## tRNA-specific 2-thiouridylase MnmA (mnmA), Pseudomonas putida

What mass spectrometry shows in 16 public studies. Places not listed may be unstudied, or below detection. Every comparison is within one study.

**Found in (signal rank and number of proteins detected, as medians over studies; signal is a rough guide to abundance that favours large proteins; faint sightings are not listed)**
- cultured cells | no. 950 of 2000 (16 studies, middle half 810 to 1000)

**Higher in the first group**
- Pseudomonas putida KT2440 strain HGL0638 cultured in M9 glucose medium | isoprenol vs no isoprenol | 1.7x (n=3)

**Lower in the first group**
- Pseudomonas putida KT2440 wild-type strain cultures | acetate vs glucose as carbon source | 2.1x (n=3)
- Pseudomonas putida KT2440 CRISPRi strains engineered for isoprenol production | CRISPRi PP_0368+PP_0528+PP_0812 vs control strain | 2.6x (n=3)